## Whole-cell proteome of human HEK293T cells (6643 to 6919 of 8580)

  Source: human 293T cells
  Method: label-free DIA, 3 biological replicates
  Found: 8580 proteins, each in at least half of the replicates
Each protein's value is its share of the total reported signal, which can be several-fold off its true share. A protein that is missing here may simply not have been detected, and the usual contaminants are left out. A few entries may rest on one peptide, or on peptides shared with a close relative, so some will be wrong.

Rank	Gene name	Description	Amount (ppm)	Found in
6643	TAF1C	TATA box-binding protein-associated factor RNA polymerase I subunit C	6.9	3/3
6644	RNF31	E3 ubiquitin-protein ligase RNF31	6.9	3/3
6645	CCDC88A	Girdin	6.9	3/3
6646	ATM	Serine-protein kinase ATM	6.9	3/3
6647	RAB27A	Ras-related protein Rab-27A	6.8	3/3
6648	FNDC3B	Fibronectin type III domain-containing protein 3B	6.8	3/3
6649	RNF170	E3 ubiquitin-protein ligase RNF170	6.8	3/3
6650	PLEKHG3	Pleckstrin homology domain-containing family G member 3	6.8	3/3
6651	C6orf89	Bombesin receptor-activated protein C6orf89	6.8	3/3
6652	TMEM128	Transmembrane protein 128	6.8	3/3
6653	RNF10	E3 ubiquitin-protein ligase RNF10	6.8	3/3
6654	MOSPD1	Motile sperm domain-containing protein 1	6.8	3/3
6655	NEURL4	Neuralized-like protein 4	6.8	3/3
6656	NSD1	Histone-lysine N-methyltransferase, H3 lysine-36 specific	6.8	3/3
6657	LRRC42	Leucine-rich repeat-containing protein 42	6.8	3/3
6658	SHCBP1	SHC SH2 domain-binding protein 1	6.8	3/3
6659	GIPC3	PDZ domain-containing protein GIPC3	6.8	3/3
6660	HACD2	Very-long-chain (3R)-3-hydroxyacyl-CoA dehydratase 2	6.8	3/3
6661	AGAP1	Arf-GAP with GTPase, ANK repeat and PH domain-containing protein 1	6.8	3/3
6662	FUT8	Alpha-(1,6)-fucosyltransferase	6.8	3/3
6663	RASSF7	Ras association domain-containing protein 7	6.8	3/3
6664	ZNF362	Zinc finger protein 362	6.8	3/3
6665	RBFA	Putative ribosome-binding factor A, mitochondrial	6.8	3/3
6666	DGLUCY	D-glutamate cyclase, mitochondrial	6.8	3/3
6667	ETS1	Protein C-ets-1	6.7	3/3
6668	ARMC10	Armadillo repeat-containing protein 10	6.7	3/3
6669	DEDD	Death effector domain-containing protein	6.7	3/3
6670	MYO5C	Unconventional myosin-Vc	6.7	3/3
6671	TRIM2	Tripartite motif-containing protein 2	6.7	3/3
6672	DVL3	Segment polarity protein dishevelled homolog DVL-3	6.7	3/3
6673	MYO5A	Unconventional myosin-Va	6.7	3/3
6674	EEPD1	Endonuclease/exonuclease/phosphatase family domain-containing protein 1	6.7	3/3
6675	NANP	N-acylneuraminate-9-phosphatase	6.7	3/3
6676	DNMT3B	DNA (cytosine-5)-methyltransferase 3B	6.7	3/3
6677	DIAPH3	Protein diaphanous homolog 3	6.7	3/3
6678	LRR1	Leucine-rich repeat protein 1	6.7	3/3
6679	MIER3	Mesoderm induction early response protein 3	6.7	3/3
6680	ZFP64	Zinc finger protein 64	6.7	3/3
6681	MGAT5	Alpha-1,6-mannosylglycoprotein 6-beta-N-acetylglucosaminyltransferase A	6.7	3/3
6682	DOT1L	Histone-lysine N-methyltransferase, H3 lysine-79 specific	6.7	3/3
6683	FBXO30	F-box only protein 30	6.7	3/3
6684	ABCB6	ATP-binding cassette sub-family B member 6	6.7	3/3
6685	SH3BP4	SH3 domain-binding protein 4	6.7	3/3
6686	BRMS1	Breast cancer metastasis-suppressor 1	6.7	3/3
6687	POLK	DNA polymerase kappa	6.7	3/3
6688	DGKA	Diacylglycerol kinase alpha	6.7	3/3
6689	KLF12	Krueppel-like factor 12	6.7	3/3
6690	TRIM9	E3 ubiquitin-protein ligase TRIM9	6.7	3/3
6691	EN2/EN1	Homeobox protein engrailed-2	6.7	3/3
6692	CCP110	Centriolar coiled-coil protein of 110 kDa	6.7	3/3
6693	SENP6	Sentrin-specific protease 6	6.7	3/3
6694	CPPED1	Serine/threonine-protein phosphatase CPPED1	6.6	3/3
6695	PLEKHA5	Pleckstrin homology domain-containing family A member 5	6.6	3/3
6696	ARL13B	ADP-ribosylation factor-like protein 13B	6.6	3/3
6697	FAM210A	Protein FAM210A	6.6	3/3
6698	MCUR1	Mitochondrial calcium uniporter regulator 1	6.6	3/3
6699	LCOR	Ligand-dependent corepressor	6.6	3/3
6700	ACBD5	Acyl-CoA-binding domain-containing protein 5	6.6	3/3
6701	WLS	Protein wntless homolog	6.6	3/3
6702	SPICE1	Spindle and centriole-associated protein 1	6.6	3/3
6703	OFD1	Centriole and centriolar satellite protein OFD1	6.6	3/3
6704	MAP4K3	Mitogen-activated protein kinase kinase kinase kinase 3	6.6	3/3
6705	EMSY	BRCA2-interacting transcriptional repressor EMSY	6.6	3/3
6706	ATL1	Atlastin-1	6.6	3/3
6707	MTM1	Myotubularin	6.6	3/3
6708	CKAP2L	Cytoskeleton-associated protein 2-like	6.6	3/3
6709	SIRT3	NAD-dependent protein deacetylase sirtuin-3, mitochondrial	6.6	3/3
6710	MBD1	Methyl-CpG-binding domain protein 1	6.6	3/3
6711	SMIM7	Small integral membrane protein 7	6.6	3/3
6712	KLC3	Kinesin light chain 3	6.5	3/3
6713	RPS6KA6	Ribosomal protein S6 kinase alpha-6	6.5	3/3
6714	PRKD3	Serine/threonine-protein kinase D3	6.5	3/3
6715	IFT43	Intraflagellar transport protein 43 homolog	6.5	3/3
6716	ACSL6	Long-chain-fatty-acid--CoA ligase 6	6.5	3/3
6717	R3HDM4	R3H domain-containing protein 4	6.5	3/3
6718	ZNF581	Zinc finger protein 581	6.5	3/3
6719	C18orf32	UPF0729 protein C18orf32	6.5	3/3
6720	CMTM3	CKLF-like MARVEL transmembrane domain-containing protein 3	6.5	3/3
6721	DVL1	Segment polarity protein dishevelled homolog DVL-1	6.5	3/3
6722	MCEE	Methylmalonyl-CoA epimerase, mitochondrial	6.5	3/3
6723	PKD2	Polycystin-2	6.5	3/3
6724	TRIM41	E3 ubiquitin-protein ligase TRIM41	6.5	3/3
6725	ELF1	ETS-related transcription factor Elf-1	6.5	3/3
6726	MRFAP1L2	MORF4 family associated protein 1 like 2	6.5	3/3
6727	TSPAN6	Tetraspanin-6	6.5	3/3
6728	HECTD4	Probable E3 ubiquitin-protein ligase HECTD4	6.5	3/3
6729	PRKRIP1	PRKR-interacting protein 1	6.5	3/3
6730	TBPL1	TATA box-binding protein-like 1	6.5	3/3
6731	RAB6B	Ras-related protein Rab-6B	6.4	3/3
6732	UBA7	Ubiquitin-like modifier-activating enzyme 7	6.4	3/3
6733	PIR	Pirin	6.4	3/3
6734	NHLRC3	NHL repeat-containing protein 3	6.4	3/3
6735	NHSL1	NHS-like protein 1	6.4	3/3
6736	ZER1	Protein zer-1 homolog	6.4	3/3
6737	MEF2D	Myocyte-specific enhancer factor 2D	6.4	3/3
6738	GNPDA2	Glucosamine-6-phosphate deaminase 2	6.4	3/3
6739	ASB1	Ankyrin repeat and SOCS box protein 1	6.4	3/3
6740	ISL1	Insulin gene enhancer protein ISL-1	6.4	3/3
6741	ADGRL3	Adhesion G protein-coupled receptor L3	6.4	3/3
6742	ING1	Inhibitor of growth protein 1	6.4	3/3
6743	TMEM59	Transmembrane protein 59	6.4	3/3
6744	BRF1	Transcription factor IIIB 90 kDa subunit	6.4	3/3
6745	RREB1	Ras-responsive element-binding protein 1	6.4	3/3
6746	RAB12	Ras-related protein Rab-12	6.4	3/3
6747	HYI	Putative hydroxypyruvate isomerase	6.4	3/3
6748	S100PBP	S100P-binding protein	6.4	3/3
6749	COL12A1	Collagen alpha-1(XII) chain	6.4	3/3
6750	DGKZ	Diacylglycerol kinase zeta	6.4	3/3
6751	ARNT2	Aryl hydrocarbon receptor nuclear translocator 2	6.4	2/3
6752	NEIL2	Endonuclease 8-like 2	6.4	3/3
6753	ASAP2	Arf-GAP with SH3 domain, ANK repeat and PH domain-containing protein 2	6.4	3/3
6754	MAGI3	Membrane-associated guanylate kinase, WW and PDZ domain-containing protein 3	6.4	3/3
6755	CEP192	Centrosomal protein of 192 kDa	6.4	3/3
6756	USH2A	Usherin	6.4	2/3
6757	KLHDC10	Kelch domain-containing protein 10	6.4	3/3
6758	MUS81	Structure-specific endonuclease subunit MUS81	6.3	3/3
6759	FBXL12	F-box/LRR-repeat protein 12	6.3	3/3
6760	NEXN	Nexilin	6.3	3/3
6761	KLHDC3	Kelch domain-containing protein 3	6.3	3/3
6762	CGN	Cingulin	6.3	3/3
6763	MED26	Mediator of RNA polymerase II transcription subunit 26	6.3	3/3
6764	CLCN3	H(+)/Cl(-) exchange transporter 3	6.3	3/3
6765	UBE3D	E3 ubiquitin-protein ligase E3D	6.3	3/3
6766	MFSD8	Major facilitator superfamily domain-containing protein 8	6.3	3/3
6767	AGPAT4	1-acyl-sn-glycerol-3-phosphate acyltransferase delta	6.3	3/3
6768	RFXANK	DNA-binding protein RFXANK	6.3	3/3
6769	PLXNB2	Plexin-B2	6.3	3/3
6770	EEF2K	Eukaryotic elongation factor 2 kinase	6.3	3/3
6771	TMT1A	Thiol S-methyltransferase TMT1A	6.3	3/3
6772	BORCS6	BLOC-1-related complex subunit 6	6.3	3/3
6773	PEX6	Peroxisomal ATPase PEX6	6.3	3/3
6774	ZNF772	Zinc finger protein 772	6.3	3/3
6775	ITPRIPL1	Inositol 1,4,5-trisphosphate receptor-interacting protein-like 1	6.3	3/3
6776	ARHGAP25	Rho GTPase-activating protein 25	6.3	3/3
6777	ARVCF	Splicing regulator ARVCF	6.3	3/3
6778	KXD1	KxDL motif-containing protein 1	6.3	3/3
6779	SLC1A4	Neutral amino acid transporter A	6.3	3/3
6780	DHRS11	Dehydrogenase/reductase SDR family member 11	6.3	3/3
6781	PADI3	Protein-arginine deiminase type-3	6.3	3/3
6782	COLEC12	Collectin-12	6.2	3/3
6783	C1GALT1	Glycoprotein-N-acetylgalactosamine 3-beta-galactosyltransferase 1	6.2	3/3
6784	SALL2	Sal-like protein 2	6.2	3/3
6785	DYNC1I1	Cytoplasmic dynein 1 intermediate chain 1	6.2	3/3
6786	TANK	TRAF family member-associated NF-kappa-B activator	6.2	3/3
6787	KRTCAP2	Dolichyl-diphosphooligosaccharide--protein glycosyltransferase subunit KCP2	6.2	3/3
6788	TBC1D12	TBC1 domain family member 12	6.2	3/3
6789	TRIM56	E3 ubiquitin-protein ligase TRIM56	6.2	3/3
6790	CADM4	Cell adhesion molecule 4	6.2	3/3
6791	ANKRD11	Ankyrin repeat domain-containing protein 11	6.2	3/3
6792	SLC39A3	Zinc transporter ZIP3	6.2	3/3
6793	CUL7	Cullin-7	6.2	3/3
6794	IFNGR1	Interferon gamma receptor 1	6.2	3/3
6795	MARK1	Serine/threonine-protein kinase MARK1	6.2	3/3
6796	KBTBD4	Kelch repeat and BTB domain-containing protein 4	6.2	3/3
6797	VAMP8	Vesicle-associated membrane protein 8	6.2	3/3
6798	DDC	Aromatic-L-amino-acid decarboxylase	6.2	3/3
6799	PPP2R3B	Serine/threonine-protein phosphatase 2A regulatory subunit B'' subunit beta	6.1	3/3
6800	ARL10	ADP-ribosylation factor-like protein 10	6.1	3/3
6801	ATP7B	Copper-transporting ATPase 2	6.1	3/3
6802	MBOAT2	Membrane-bound glycerophospholipid O-acyltransferase 2	6.1	3/3
6803	MAGEB2	Melanoma-associated antigen B2	6.1	3/3
6804	NAV2	Neuron navigator 2	6.1	3/3
6805	KDM5A	Lysine-specific demethylase 5A	6.1	3/3
6806	NAB1	NGFI-A-binding protein 1	6.1	3/3
6807	NCOA4	Nuclear receptor coactivator 4	6.1	3/3
6808	IRAK4	Interleukin-1 receptor-associated kinase 4	6.1	3/3
6809	SLC9A1	Sodium/hydrogen exchanger 1	6.1	3/3
6810	ARV1	Protein ARV1	6.1	3/3
6811	HOMER3	Homer protein homolog 3	6.1	3/3
6812	ATF2	Cyclic AMP-dependent transcription factor ATF-2	6.1	3/3
6813	LRRC8E	Volume-regulated anion channel subunit LRRC8E	6.1	3/3
6814	DUSP14	Dual specificity protein phosphatase 14	6	3/3
6815	SLC12A7	Solute carrier family 12 member 7	6	3/3
6816	NFATC3	Nuclear factor of activated T-cells, cytoplasmic 3	6	3/3
6817	NCOA2	Nuclear receptor coactivator 2	6	3/3
6818	ZFYVE27	Protrudin	6	3/3
6819	FBN1	Fibrillin-1	6	3/3
6820	R3HDM2	R3H domain-containing protein 2	6	3/3
6821	CDCA7L	Cell division cycle-associated 7-like protein	6	3/3
6822	GPBP1L1	Vasculin-like protein 1	6	3/3
6823	PNPLA2	Patatin-like phospholipase domain-containing protein 2	6	3/3
6824	MTERF4	Transcription termination factor 4, mitochondrial	6	3/3
6825	CERS1	Ceramide synthase 1	6	3/3
6826	ZDHHC6	Palmitoyltransferase ZDHHC6	6	3/3
6827	RFX7	DNA-binding protein RFX7	6	3/3
6828	PLPP1	Phospholipid phosphatase 1	6	3/3
6829	SFRP1	Secreted frizzled-related protein 1	6	3/3
6830	MAPDA	N6-Methyl-AMP deaminase	6	3/3
6831	FASTKD3	FAST kinase domain-containing protein 3, mitochondrial	6	3/3
6832	CAPG	Macrophage-capping protein	5.9	3/3
6833	KCNK1	Potassium channel subfamily K member 1	5.9	3/3
6834	GKAP1	G kinase-anchoring protein 1	5.9	3/3
6835	ID4	DNA-binding protein inhibitor ID-4	5.9	3/3
6836	EOGT	EGF domain-specific O-linked N-acetylglucosamine transferase	5.9	3/3
6837	CEMIP2	Cell surface hyaluronidase CEMIP2	5.9	3/3
6838	SLITRK6	SLIT and NTRK-like protein 6	5.9	3/3
6839	SOWAHC	Ankyrin repeat domain-containing protein SOWAHC	5.9	3/3
6840	CELSR1	Cadherin EGF LAG seven-pass G-type receptor 1	5.9	3/3
6841	GGT7	Glutathione hydrolase 7	5.9	3/3
6842	ACOX3	Peroxisomal acyl-coenzyme A oxidase 3	5.9	3/3
6843	ZDHHC17	Palmitoyltransferase ZDHHC17	5.9	3/3
6844	PLEKHO2	Pleckstrin homology domain-containing family O member 2	5.9	3/3
6845	PALD1	Paladin	5.9	3/3
6846	S100A9	Protein S100-A9	5.9	3/3
6847	DPF3	Zinc finger protein DPF3	5.9	3/3
6848	NFYA	Nuclear transcription factor Y subunit alpha	5.9	3/3
6849	PPM1L	Protein phosphatase 1L	5.9	3/3
6850	DGCR2	Integral membrane protein DGCR2/IDD	5.9	3/3
6851	ING2	Inhibitor of growth protein 2	5.9	3/3
6852	TMEM35B	Transmembrane protein 35B	5.9	3/3
6853	BET1L	BET1-like protein	5.9	3/3
6854	PTPRK	Receptor-type tyrosine-protein phosphatase kappa	5.9	3/3
6855	AP4M1	AP-4 complex subunit mu-1	5.9	3/3
6856	HOOK2	Protein Hook homolog 2	5.9	3/3
6857	COL6A2	Collagen alpha-2(VI) chain	5.9	3/3
6858	DAB2IP	Disabled homolog 2-interacting protein	5.9	3/3
6859	PTDSS1	Phosphatidylserine synthase 1	5.9	3/3
6860	MRM1	rRNA methyltransferase 1, mitochondrial	5.9	3/3
6861	ARHGAP21	Rho GTPase-activating protein 21	5.9	3/3
6862	MYO1G	Unconventional myosin-Ig	5.9	3/3
6863	TPBG	Trophoblast glycoprotein	5.9	3/3
6864	CCNYL1	Cyclin-Y-like protein 1	5.9	3/3
6865	KLF3	Krueppel-like factor 3	5.9	3/3
6866	ANGEL2	Protein angel homolog 2	5.8	3/3
6867	ESCO2	N-acetyltransferase ESCO2	5.8	3/3
6868	DENND4B	DENN domain-containing protein 4B	5.8	3/3
6869	NFKBIE	NF-kappa-B inhibitor epsilon	5.8	3/3
6870	ENTR1	Endosome-associated-trafficking regulator 1	5.8	3/3
6871	FCSK	L-fucose kinase	5.8	3/3
6872	NECTIN3	Nectin-3	5.8	3/3
6873	TRIM47	E3 ubiquitin-protein ligase TRIM47	5.8	3/3
6874	ODF2	Outer dense fiber protein 2	5.8	3/3
6875	PCDHGB7	Protocadherin gamma-B7	5.8	2/3
6876	PPP1R12C	Protein phosphatase 1 regulatory subunit 12C	5.8	3/3
6877	FBH1	F-box DNA helicase 1	5.8	3/3
6878	NFKBIA	NF-kappa-B inhibitor alpha	5.8	3/3
6879	ITGAL	Integrin alpha-L	5.8	3/3
6880	RASSF8	Ras association domain-containing protein 8	5.8	3/3
6881	SNAPC4	snRNA-activating protein complex subunit 4	5.8	3/3
6882	TUBE1	Tubulin epsilon chain	5.8	3/3
6883	ZNF385A	Zinc finger protein 385A	5.8	3/3
6884	ERCC5	DNA excision repair protein ERCC-5	5.8	3/3
6885	VSNL1	Visinin-like protein 1	5.8	3/3
6886	COQ4	Ubiquinone biosynthesis protein COQ4 homolog, mitochondrial	5.8	3/3
6887	TGFBRAP1	Transforming growth factor-beta receptor-associated protein 1	5.8	3/3
6888	LMBRD2	G-protein coupled receptor-associated protein LMBRD2	5.8	3/3
6889	C6orf47	Uncharacterized protein C6orf47	5.8	3/3
6890	TMT1B	Thiol S-methyltransferase TMT1B	5.8	3/3
6891	CCDC92	Coiled-coil domain-containing protein 92	5.8	3/3
6892	RRM2B	Ribonucleoside-diphosphate reductase subunit M2 B	5.8	3/3
6893	CNNM2	Metal transporter CNNM2	5.8	3/3
6894	UNC93B1	Protein unc-93 homolog B1	5.8	3/3
6895	STIM2	Stromal interaction molecule 2	5.8	3/3
6896	THAP4	Peroxynitrite isomerase THAP4	5.8	3/3
6897	NT5E	5'-nucleotidase	5.8	3/3
6898	SLC25A42	Mitochondrial coenzyme A transporter SLC25A42	5.8	2/3
6899	CRACD	Capping protein-inhibiting regulator of actin dynamics	5.8	3/3
6900	PARVG	Gamma-parvin	5.8	3/3
6901	PAN2	PAN2-PAN3 deadenylation complex catalytic subunit PAN2	5.8	3/3
6902	IFI16	Gamma-interferon-inducible protein 16	5.8	3/3
6903	KLHL22	Kelch-like protein 22	5.8	3/3
6904	KYAT1	Kynurenine--oxoglutarate transaminase 1	5.7	3/3
6905	TMLHE	Trimethyllysine dioxygenase, mitochondrial	5.7	3/3
6906	LSM11	U7 snRNA-associated Sm-like protein LSm11	5.7	3/3
6907	CDC42EP3	Cdc42 effector protein 3	5.7	3/3
6908	SGK3	Serine/threonine-protein kinase Sgk3	5.7	3/3
6909	CRABP2	Cellular retinoic acid-binding protein 2	5.7	3/3
6910	PAQR7	Membrane progestin receptor alpha	5.7	3/3
6911	C1GALT1C1	C1GALT1-specific chaperone 1	5.7	3/3
6912	TPRG1L	Tumor protein p63-regulated gene 1-like protein	5.7	3/3
6913	SHKBP1	SH3KBP1-binding protein 1	5.7	3/3
6914	INPP1	Inositol polyphosphate 1-phosphatase	5.7	3/3
6915	HMG20B	SWI/SNF-related matrix-associated actin-dependent regulator of chromatin subfamily E member 1-related	5.7	3/3
6916	STX17	Syntaxin-17	5.7	3/3
6917	PI4K2B	Phosphatidylinositol 4-kinase type 2-beta	5.7	3/3
6918	ESRRA	Steroid hormone receptor ERR1	5.7	3/3
6919	LXN	Latexin	5.7	3/3